# Uncharacterized protein (PF3D7_0821200) in Plasmodium falciparum [Q8IB46]

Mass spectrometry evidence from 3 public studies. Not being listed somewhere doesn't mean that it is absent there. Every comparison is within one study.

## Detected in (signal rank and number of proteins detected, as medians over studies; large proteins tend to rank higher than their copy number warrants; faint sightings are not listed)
- cultured cells: rank 1200 of 3800 (2 studies, 140 to 2200)
- gametocytes: rank 2100 of 4300 (1 study)
- asexual blood stage (Plasmodium falciparum with Homo sapiens): rank 3000 of 5900 (1 study)

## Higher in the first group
- GID2 knockout vs wild type — Plasmodium falciparum parasites in cultured human red blood cells, whole cell lysate — 1.7x (n=5)